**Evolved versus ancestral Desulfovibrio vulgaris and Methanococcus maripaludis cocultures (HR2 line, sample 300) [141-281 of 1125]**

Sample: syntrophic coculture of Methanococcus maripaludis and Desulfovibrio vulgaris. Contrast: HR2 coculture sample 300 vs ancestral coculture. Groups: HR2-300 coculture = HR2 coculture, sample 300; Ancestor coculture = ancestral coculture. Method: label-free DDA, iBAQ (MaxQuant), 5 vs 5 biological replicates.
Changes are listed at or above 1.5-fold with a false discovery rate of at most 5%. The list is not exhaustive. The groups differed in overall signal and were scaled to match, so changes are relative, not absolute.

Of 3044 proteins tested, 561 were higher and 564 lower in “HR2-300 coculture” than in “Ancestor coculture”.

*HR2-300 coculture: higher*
- DVU_3003 Radical SAM domain protein from Nitratidesulfovibrio vulgaris	12x
- DVU_0432 Ech hydrogenase, subunit EchC, putative from Nitratidesulfovibrio vulgaris	12x
- arsA Putative arsenical pump-driving ATPase from Methanococcus maripaludis	12x
- MMP0517 Lactamase_B domain-containing protein from Methanococcus maripaludis	11x
- phoU Phosphate-specific transport system accessory protein PhoU from Nitratidesulfovibrio vulgaris	11x
- DVU_1805 GGDEF domain protein from Nitratidesulfovibrio vulgaris	11x
- DVU_0013 Histidine kinase from Nitratidesulfovibrio vulgaris	11x
- DVU_0133 Uncharacterized protein from Nitratidesulfovibrio vulgaris	11x
- fmdB Molybdenum containing formylmethanofuran dehydrogenase, subunit B from Methanococcus maripaludis	10x
- DVU_3064 Sensory box/GGDEF domain/EAL domain protein from Nitratidesulfovibrio vulgaris	10x
- DVU_0429 Ech hydrogenase, subunit EchF, putative from Nitratidesulfovibrio vulgaris	10x
- DVU_0431 Ech hydrogenase, subunit EchD, putative from Nitratidesulfovibrio vulgaris	10x
- DVU_2384 ABC transporter, periplasmic substrate-binding protein from Nitratidesulfovibrio vulgaris	9.8x
- DVU_2992 Glycosyl transferase, group 2 family protein from Nitratidesulfovibrio vulgaris	9.7x
- pstB Phosphate import ATP-binding protein PstB from Nitratidesulfovibrio vulgaris	9.6x
- DVU_3005 Aminotransferase, DegT/DnrJ/EryC1/StrS family from Nitratidesulfovibrio vulgaris	9.6x
- fliG Flagellar motor switch protein FliG from Nitratidesulfovibrio vulgaris	9.4x
- MMP0677 DUF2124 domain-containing protein from Methanococcus maripaludis	9.2x
- DVU_2799 Transcriptional regulator, MarR family from Nitratidesulfovibrio vulgaris	9x
- DVU_1331 Transcriptional regulator, LysR family from Nitratidesulfovibrio vulgaris	8.7x
- fliW Flagellar assembly factor FliW from Nitratidesulfovibrio vulgaris	7.9x
- nadC Nicotinate-nucleotide pyrophosphorylase [carboxylating] from Methanococcus maripaludis	7.7x
- DVU_0434 Ech hydrogenase, subunit EchA, putative from Nitratidesulfovibrio vulgaris	7.7x
- MMP1085 Methyltranfer_dom domain-containing protein from Methanococcus maripaludis	7.7x
- manB Phosphoglucomutase/phosphomannomutase from Methanococcus maripaludis	7.7x
- DVU_2394 Sigma-54 dependent transcriptional regulator/response regulator from Nitratidesulfovibrio vulgaris	7.6x
- DVU_0132 Probable membrane transporter protein from Nitratidesulfovibrio vulgaris	7.6x
- ftsY Signal recognition particle receptor FtsY from Methanococcus maripaludis	7.4x
- pgk Phosphoglycerate kinase from Methanococcus maripaludis	7.3x
- DVU_3008 NeuB family protein from Nitratidesulfovibrio vulgaris	7.3x
- DVU_1592 Arginine N-succinyltransferase, beta subunit, putative from Nitratidesulfovibrio vulgaris	7.1x
- DVU_3035 Methyl-accepting chemotaxis protein, putative from Nitratidesulfovibrio vulgaris	7x
- DVU_3287 Glycosyl transferase, group 2 family protein from Nitratidesulfovibrio vulgaris	7x
- DVU_3010 Aminotransferase, DegT/DnrJ/EryC1/StrS family from Nitratidesulfovibrio vulgaris	6.9x
- DVU_3002 Conserved domain protein from Nitratidesulfovibrio vulgaris	6.8x
- DVU_3001 Conserved domain protein from Nitratidesulfovibrio vulgaris	6.8x
- DVU_2646 1-aminocyclopropane-1-carboxylate deaminase from Nitratidesulfovibrio vulgaris	6.7x
- DVU_3332 Heavy metal translocating P-type ATPase from Nitratidesulfovibrio vulgaris	6.7x
- feoB Ferrous iron transporter (GTP-binding) from Methanococcus maripaludis	6.6x
- cheR-1 Chemotaxis protein methyltransferase from Nitratidesulfovibrio vulgaris	6.5x
- DVU_3011 WbqC-like family protein from Nitratidesulfovibrio vulgaris	6.3x
- DVU_2998 Uncharacterized protein from Nitratidesulfovibrio vulgaris	6.3x
- DVU_0978 ABC transporter, periplasmic substrate-binding protein, putative from Nitratidesulfovibrio vulgaris	6x
- hydA Periplasmic [Fe] hydrogenase large subunit from Nitratidesulfovibrio vulgaris	5.8x
- csrA Translational regulator CsrA from Nitratidesulfovibrio vulgaris	5.7x
- MMP0352 UDP-N-acetylglucosamine 3-dehydrogenase from Methanococcus maripaludis	5.6x
- cobI Precorrin-2 C20-methyltransferase from Nitratidesulfovibrio vulgaris	5.6x
- MMP0753 Uncharacterized protein from Methanococcus maripaludis	5.6x
- DVUA0077 Transport permease protein from Nitratidesulfovibrio vulgaris	5.4x
- rpl34e Large ribosomal subunit protein eL34 from Methanococcus maripaludis	5.4x
- DVU_1538 Lipoprotein from Nitratidesulfovibrio vulgaris	5.2x
- sfsA Sugar fermentation stimulation protein homolog from Nitratidesulfovibrio vulgaris	5.2x
- DVU_0745 ABC transporter, periplasmic substrate-binding protein from Nitratidesulfovibrio vulgaris	5.1x
- hynB1 Periplasmic [NiFe] hydrogenase small subunit 1 from Nitratidesulfovibrio vulgaris	5x
- DVU_1387 Aminopeptidase domain protein from Nitratidesulfovibrio vulgaris	4.9x
- Q72D47 phosphate regulon transcriptional regulator PhoB from Nitratidesulfovibrio vulgaris	4.9x
- DVU_3165 Conserved domain protein from Nitratidesulfovibrio vulgaris	4.7x
- DVU_1862 GGDEF domain protein from Nitratidesulfovibrio vulgaris	4.7x
- DVU_3009 Radical SAM domain protein from Nitratidesulfovibrio vulgaris	4.6x
- DVU_0346 Membrane protein, putative from Nitratidesulfovibrio vulgaris	4.6x
- MMP1350 Radical SAM core domain-containing protein from Methanococcus maripaludis	4.6x
- hynA-1 Periplasmic from Nitratidesulfovibrio vulgaris	4.6x
- hsp20 Heat shock protein Hsp20 from Methanococcus maripaludis	4.5x

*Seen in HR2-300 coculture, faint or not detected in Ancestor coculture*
- DVU_1778 Cation efflux family protein from Nitratidesulfovibrio vulgaris	4/5 replicates
- MMP0807 Carboxymuconolactone decarboxylase Related Protein from Methanococcus maripaludis	4/5 replicates
- MMP0332 AAA_15 domain-containing protein from Methanococcus maripaludis	5/5 replicates
- MMP0556 Uncharacterized protein from Methanococcus maripaludis	4/5 replicates
- DVU_2322 UTP--glucose-1-phosphate uridylyltransferase, putative from Nitratidesulfovibrio vulgaris	4/5 replicates
- DVU_3068 GAF domain/sensory box/EAL domain protein from Nitratidesulfovibrio vulgaris	5/5 replicates
- nifK Nitrogenase molybdenum-iron protein beta chain from Methanococcus maripaludis	4/5 replicates
- MMP1086 Radical SAM core domain-containing protein from Methanococcus maripaludis	5/5 replicates
- mptE 6-hydroxymethyl-7,8-dihydropterin pyrophosphokinase from Methanococcus maripaludis	4/5 replicates
- MMP0499 HTH arsR-type domain-containing protein from Methanococcus maripaludis	5/5 replicates
- DVU_0100 TonB-dependent receptor from Nitratidesulfovibrio vulgaris	4/5 replicates

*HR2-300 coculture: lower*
- DVU_0094 Methyl-accepting chemotaxis protein from Nitratidesulfovibrio vulgaris	11x
- DVU_3384 Zinc resistance-associated protein homolog from Nitratidesulfovibrio vulgaris	11x
- MMP0591 Conserved hypothetical archaeal protein from Methanococcus maripaludis	11x
- upp Uracil phosphoribosyltransferase from Nitratidesulfovibrio vulgaris	11x
- DVU_2026 Cytoplasmic protein from Nitratidesulfovibrio vulgaris	10x
- DVUA0131 CRISPR-associated protein, CT1133 family from Nitratidesulfovibrio vulgaris	9.7x
- DVU_2107 Dinitrogenase iron-molybdenum cofactor biosynthesis domain-containing protein from Nitratidesulfovibrio vulgaris	9.7x
- trpC Indole-3-glycerol phosphate synthase from Methanococcus maripaludis	9.6x
- MMP0313 Uncharacterized protein from Methanococcus maripaludis	9.5x
- MMP0809 Phosphoribosylaminoimidazole carboxylase related protein from Methanococcus maripaludis	9.1x
- MMP1720 Conserved hypothetical archaeal protein from Methanococcus maripaludis	9x
- DVU_0200 Major head protein from Nitratidesulfovibrio vulgaris	8.9x
- DVU_2837 HSDR_N_2 domain-containing protein from Nitratidesulfovibrio vulgaris	8.8x
- DVU_0265 Membrane protein, putative from Nitratidesulfovibrio vulgaris	8.7x
- DVU_0059 AcrB/AcrD/AcrF family protein from Nitratidesulfovibrio vulgaris	8.1x
- MMP0619 UPF0251 protein MMP0619 from Methanococcus maripaludis	7.9x
- Q726C6 flagellar basal body-associated protein, putative from Nitratidesulfovibrio vulgaris	7.8x
- msrA Peptide methionine sulfoxide reductase MsrA from Nitratidesulfovibrio vulgaris	7.5x
- MMP0002 UPF0425 pyridoxal phosphate-dependent protein MMP0002 from Methanococcus maripaludis	7.3x
- DVU_0139 Histidine kinase from Nitratidesulfovibrio vulgaris	7.3x
- hup-4 DNA-binding protein HU from Nitratidesulfovibrio vulgaris	7.2x
- hysB Cytochrome-c3 hydrogenase from Nitratidesulfovibrio vulgaris	7.1x
- DVUA0113 Type III secretion protein, YscD family from Nitratidesulfovibrio vulgaris	7.1x
- DVU_1653 PolyA polymerase family protein from Nitratidesulfovibrio vulgaris	7.1x
- MMP1307 Methyltransferase related protein from Methanococcus maripaludis	7.1x
- MMP1381 Beta-lactamase-like:ATP/GTP-binding site motif A (P-loop) from Methanococcus maripaludis	6.9x
- DVUA0072 Glycosyl transferase, group 1 family protein from Nitratidesulfovibrio vulgaris	6.8x
- cysC Adenylyl-sulfate kinase from Nitratidesulfovibrio vulgaris	6.6x
- DVU_1547 Sensory box protein from Nitratidesulfovibrio vulgaris	6.5x
- MMP0448 Uncharacterized protein from Methanococcus maripaludis	6.5x
- hysA Periplasmic from Nitratidesulfovibrio vulgaris	6.4x
- Q72G59 chromosomal replication initiator protein DnaA from Nitratidesulfovibrio vulgaris	6.3x
- DVU_0266 Uncharacterized protein from Nitratidesulfovibrio vulgaris	6x
- fdhB1 F420-dependent formate dehydrogenase 1 subunit beta from Methanococcus maripaludis	5.9x
- DVUA0109 Type III secretion system chaperone, LcrH/SycD family from Nitratidesulfovibrio vulgaris	5.7x
- MMP0209 HTH cro/C1-type domain-containing protein from Methanococcus maripaludis	5.6x
- MMP0049 Carbonic anhydrase (Gamma family Zn(II)-dependent enzymes) from Methanococcus maripaludis	5.6x
- leuD 3-isopropylmalate dehydratase small subunit from Nitratidesulfovibrio vulgaris	5.4x
- rnfB Ion-translocating oxidoreductase complex subunit B from Nitratidesulfovibrio vulgaris	5.4x
- lipA Lipoyl synthase from Nitratidesulfovibrio vulgaris	5.4x
- mop Aldehyde oxidoreductase from Nitratidesulfovibrio vulgaris	5.4x
- MMP1358 Ferredoxin from Methanococcus maripaludis	5.4x
- porF Ferredoxin from Methanococcus maripaludis	5.3x
- DVU_0262 Uncharacterized protein from Nitratidesulfovibrio vulgaris	5.3x
- leuC 3-isopropylmalate dehydratase large subunit from Nitratidesulfovibrio vulgaris	5.3x
- ccmF Cytochrome c-type biogenesis protein CcmF from Nitratidesulfovibrio vulgaris	5.2x
- DVU_0259 DNA-binding response regulator from Nitratidesulfovibrio vulgaris	5.2x
- fdhA1 F420-dependent formate dehydrogenase 1 subunit alpha from Methanococcus maripaludis	5.1x
- rpoK DNA-directed RNA polymerase, subunit K from Methanococcus maripaludis	5.1x
- DVU_3070 Putative pre-16S rRNA nuclease from Nitratidesulfovibrio vulgaris	5.1x
- DVU_0031 AzlC family protein from Nitratidesulfovibrio vulgaris	5.1x
- pgk2 2-phosphoglycerate kinase from Methanococcus maripaludis	5x
- MMP0096 Aminotransferase (Subgroup I) from Methanococcus maripaludis	5x
- DVU_0264 Ferredoxin, 4Fe-4S, putative from Nitratidesulfovibrio vulgaris	4.9x
- MMP0526 Uncharacterized protein from Methanococcus maripaludis	4.9x
- MMP0083 Conserved archaeal protein from Methanococcus maripaludis	4.9x
- DVU_2138 LUD_dom domain-containing protein from Nitratidesulfovibrio vulgaris	4.8x
- DVU_0756 TPR domain protein from Nitratidesulfovibrio vulgaris	4.7x
- escJ Lipoprotein from Nitratidesulfovibrio vulgaris	4.6x
- hemC Probable porphobilinogen deaminase from Methanococcus maripaludis	4.6x
- DVU_1382 HesB family selenoprotein from Nitratidesulfovibrio vulgaris	4.6x
- rnp3 Ribonuclease P protein component 3 from Methanococcus maripaludis	4.6x
- leuA 2-isopropylmalate synthase from Nitratidesulfovibrio vulgaris	4.5x
- MMP0721 Ferredoxin from Methanococcus maripaludis	4.5x

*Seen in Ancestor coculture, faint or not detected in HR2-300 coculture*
- DVU_2397 Uncharacterized protein from Nitratidesulfovibrio vulgaris	4/5 replicates
- DVUA0081 Glycosyl transferase, group 1/2 family protein from Nitratidesulfovibrio vulgaris	4/5 replicates
- MMP1284 DEAD/DEAH box helicase:Helicase, C-terminal from Methanococcus maripaludis	4/5 replicates